Title: Homo sapiens BDNF Neurotrophic factor BDNF precursor form

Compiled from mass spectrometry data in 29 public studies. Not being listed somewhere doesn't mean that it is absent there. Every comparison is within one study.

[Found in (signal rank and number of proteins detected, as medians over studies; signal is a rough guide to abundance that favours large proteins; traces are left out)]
• cerebrospinal fluid  no. 670 of 1000 (4 studies, 450 to 820)
• iPSC-derived neurons  no. 1800 of 7500 (2 studies, 510 to 3200)
• iPSC-derived cortical neurons  no. 1500 of 4600 (1 study)
• platelets  no. 1900 of 3500 (4 studies, 1400 to 2600)
• blood platelets  no. 2400 of 4100 (1 study)
• induced neurons  no. 3700 of 6500 (2 studies, 1700 to 5700)
• iPSC-derived midbrain progenitor cells  no. 3800 of 6700 (1 study)

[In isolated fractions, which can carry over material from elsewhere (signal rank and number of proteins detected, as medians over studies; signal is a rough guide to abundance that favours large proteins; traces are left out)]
• spinal microtissues, culture medium  no. 230 of 830 (1 study)

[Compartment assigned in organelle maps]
• cytosol (UniProt gives secreted)  NCI-H1975 cells

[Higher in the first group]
• ancestral SARS-CoV-2 (7 days) vs UV-inactivated ancestral virus [human Calu-3 lung adenocarcinoma cells]: 1.6-fold (n=3)
• ancestral SARS-CoV-2 (7 days) vs not infected [human Calu-3 lung adenocarcinoma cells]: 1.5-fold (n=3)
• alpha variant SARS-CoV-2 (7 days) vs not infected [human Calu-3 lung adenocarcinoma cells]: 2.2-fold (n=3)
• everolimus vs DMSO [CT5-3hTERT cancer-associated fibroblast spheroids]: 2.4-fold (n=3)
• 8 uM Bortezomib (4 h) vs untreated, proliferative cells [human IMR90 lung fibroblasts]: 1.8-fold (n=4)
• 8 uM Bortezomib (4 h) vs untreated, senescent cells [human IMR90 lung fibroblasts]: 2-fold (n=4)
• Ngn2-induced neurons (18 days) vs hiPSCs [human hiPSC-derived Ngn2-induced neurons vs human hiPSCs]: quantified only in iN neurons (n=2)
• day 1 vs day 0 of neuronal differentiation [H9 human embryonic stem cells differentiating into induced neurons by NGN2 induction]: 11-fold (n=2)
• day 2 vs day 0 of neuronal differentiation [H9 human embryonic stem cells differentiating into induced neurons by NGN2 induction]: 8-fold (n=2)
• day 4 vs day 0 of neuronal differentiation [H9 human embryonic stem cells differentiating into induced neurons by NGN2 induction]: 13-fold (n=2)
• day 6 vs day 0 of neuronal differentiation [H9 human embryonic stem cells differentiating into induced neurons by NGN2 induction]: 9.9-fold (n=2); this study has 3 more such comparisons
• 9 days of differentiation vs undifferentiated iPSCs [human iPSC-derived NGN2-induced glial-free excitatory neurons (igNeurons) differentiated from iPSCs]: quantified only in Day 9 (n=3)
• day 40 neurons vs undifferentiated iPSCs [human iPSC-derived NGN2-induced glial-free excitatory neurons (igNeurons) differentiated from iPSCs]: quantified only in Day 40 (n=3)
• day 7 of neuronal induction vs undifferentiated iPSCs [human iPSC-derived cells carrying doxycycline-inducible NGN2, cultured feeder-free]: quantified only in Day 7 neurons (n=3)
• day 14 of neuronal induction vs undifferentiated iPSCs [human iPSC-derived cells carrying doxycycline-inducible NGN2, cultured feeder-free]: quantified only in Day 14 neurons (n=3)
• HSV-1 (MOI 0.1, 5 days) vs mock infection [human iPSC-derived (KOLF2.1J) neurons differentiated for 21 days]: 2.1-fold (n=3)
• HSV-1 (MOI 5, 5 days) vs mock infection [human iPSC-derived (KOLF2.1J) neurons differentiated for 21 days]: 4.3-fold (n=3)
• differentiation time point 10 vs time point 1 [human iPSC-derived patterned motor neurons]: 7.4-fold (n=2)
• day 18 vs day 0 of neuronal induction, 2D culture [human ReNcell neural stem cells differentiated into neurons]: 21-fold (n=2)
• day 3 vs day 0 of neuronal induction, 3D culture [human ReNcell neural stem cells differentiated into neurons]: 3.3-fold (n=2)
• day 18 vs day 0 of neuronal induction, 3D culture [human ReNcell neural stem cells differentiated into neurons]: 29-fold (n=2)

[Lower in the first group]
• 7 days storage vs immediate processing, citrate tube [large extracellular vesicles isolated from blood plasma of healthy adults]: quantified only in Citrate 0 d (n=3)
• CHIR99021 plus IFN-gamma vs untreated [concentrated conditioned medium of human bone marrow-derived multipotent stromal cells cultured in serum-free medium]: 2-fold (n=4)
• CHIR99021 plus IFN-gamma vs IFN-gamma alone [concentrated conditioned medium of human bone marrow-derived multipotent stromal cells cultured in serum-free medium]: 2.1-fold (n=4)
• subarachnoid hemorrhage vs control [cerebrospinal fluid from human patients]: 2-fold (n=4)
• replicative senescent vs proliferative, both ATP-supplemented [NP-40-soluble fraction of human IMR90 lung fibroblasts]: quantified only in Proliferative ATP (n=4)
• DMAG-17 (3 days) vs untreated [proliferative early-passage human IMR90 lung fibroblasts]: 2.1-fold (n=3)
• hydrogen peroxide (2 h, lysed 24 h later) vs untreated [proliferative early-passage human IMR90 lung fibroblasts]: quantified only in untreated (n=3)
• TGF-β1 (48 h) vs untreated [culture medium of human kidney PDGFRβ+ mesenchymal cells]: 1.4-fold (n=3)
• TGF-β1 (72 h) vs untreated [culture medium of human kidney PDGFRβ+ mesenchymal cells]: 1.4-fold (n=3)
• palbociclib (7 days) vs DMSO [serum-free culture medium of human MDA-MB-231 breast cancer cells]: 1.4-fold (n=3)
• IFN-γ (24 h) vs no IFN-γ, both with PTP4A1 siRNA [human NCI-H1944 lung adenocarcinoma cells]: 1.4-fold (n=3)
• IFN-γ (48 h) vs no IFN-γ, both with PTP4A1 siRNA [human NCI-H1944 lung adenocarcinoma cells]: 1.5-fold (n=3)